## A0A0K8RHK5 putative calmodulin, Ixodes ricinus

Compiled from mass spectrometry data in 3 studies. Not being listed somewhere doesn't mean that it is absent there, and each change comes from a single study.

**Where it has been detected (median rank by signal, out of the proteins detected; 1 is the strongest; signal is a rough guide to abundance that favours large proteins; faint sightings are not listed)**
  eggs  no. 19 of 210 (1 study)
  midgut  no. 190 of 740 (2 studies, 180 to 200)

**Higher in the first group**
  midgut of adult female Ixodes ricinus ticks; 6 days after detachment vs unfed: 2.1× (n=3)
  midgut of adult female Ixodes ricinus ticks; 11 days after detachment vs unfed: 4.7× (n=3)